## Sus scrofa SPATS2 (Spermatogenesis associated serine rich 2)

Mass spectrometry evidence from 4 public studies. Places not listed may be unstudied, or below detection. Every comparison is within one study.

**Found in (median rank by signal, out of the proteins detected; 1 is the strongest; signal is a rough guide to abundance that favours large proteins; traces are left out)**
- stomach fundus	#960 of 2400 (1 study)
- stomach pylorus	#1500 of 3000 (1 study)
- ileum	#1700 of 3300 (1 study)
- pancreas	#4000 of 6900 (1 study)
- endometrium	#3600 of 5100 (1 study)
- pancreatic ductal organoids	#4800 of 8300 (1 study)